Rattus norvegicus High mobility group protein 20A (Hmg20a) [A0A8I6ATE6]

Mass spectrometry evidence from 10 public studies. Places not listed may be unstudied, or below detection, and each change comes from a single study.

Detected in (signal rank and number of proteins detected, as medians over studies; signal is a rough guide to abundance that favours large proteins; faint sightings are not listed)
atrial cardiomyocytes | rank 2200 of 4400 (1 study)
cortical neurons | rank 2600 of 4700 (1 study)
thymus | rank 2600 of 3800 (1 study)
heart primordium | rank 3600 of 7200 (1 study)
INS-1E cells | rank 4400 of 10000 (1 study)
INS-1 cells | rank 3200 of 5000 (1 study)
primitive heart tube | rank 4000 of 7100 (1 study)
bone marrow mesenchymal stromal cells | rank 4200 of 7300 (1 study)
cultured neuronal cells | rank 4000 of 6300 (1 study)
hippocampus | rank 5000 of 8500 (2 studies, 4400 to 5500)

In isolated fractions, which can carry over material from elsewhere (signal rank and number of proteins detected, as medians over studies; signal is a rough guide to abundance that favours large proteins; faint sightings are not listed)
INS-1E cells, membranes | rank 2400 of 9300 (1 study)
INS-1E cells, nucleus | rank 2600 of 9300 (1 study)

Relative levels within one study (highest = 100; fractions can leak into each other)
fractions of INS-1E cells: membranes 100, nucleus 98, whole 41, cytoplasm 18

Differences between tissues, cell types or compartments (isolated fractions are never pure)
cytoplasm vs total lysate — Rattus norvegicus INS-1E cells — 3-fold lower (n=3)
membrane fraction vs total lysate — Rattus norvegicus INS-1E cells — 2-fold higher (n=3)
nucleus vs total lysate — Rattus norvegicus INS-1E cells — 2.2-fold higher (n=3)